Zymomonas mobilis Flagellar motor switch protein FliG (ZMO0635)

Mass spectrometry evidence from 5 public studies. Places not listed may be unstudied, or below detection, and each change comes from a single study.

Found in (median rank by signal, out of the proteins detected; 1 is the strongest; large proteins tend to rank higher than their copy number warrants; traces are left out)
- cultured cells — no. 420 of 1500 (5 studies, 280 to 630)

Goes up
- Zymomonas mobilis ZM4 cultures in minimal glucose medium | oxygen exposure for 120 min vs anaerobic time zero | 1.7-fold (n=3)
- Zymomonas mobilis ZM4 cells grown in minimal medium with glucose vs Zymomonas mobilis ZM4 cells grown in rich medium with glucose | minimal vs rich medium, anaerobic, growth phase | 1.8-fold (n=3)
- Zymomonas mobilis ZM4 cells grown in minimal medium with glucose vs Zymomonas mobilis ZM4 cells grown in rich medium with glucose | minimal vs rich medium, anaerobic, stationary phase | 1.6-fold (n=3)
- Zymomonas mobilis ZM4 cultures grown anaerobically | 0.3 M ethanol vs untreated minimal medium | 2.1-fold (n=3)
- Zymomonas mobilis ZM4 cultures grown anaerobically | 0.6 M ethanol vs untreated minimal medium | 2.1-fold (n=3)
- Zymomonas mobilis ZM4 cultures grown anaerobically | 0.8 M ethanol vs untreated minimal medium | 2.1-fold (n=3)
- Zymomonas mobilis ZM4 cultures grown anaerobically | 0.1 M isobutanol vs untreated minimal medium | 1.8-fold (n=4)

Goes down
- cell pellets of Zymomonas mobilis ZM4 expressing Caulobacter crescentus glycosyl hydrolase GH3 | cellobiose-adapted growth vs glucose growth | 1.6-fold (n=3)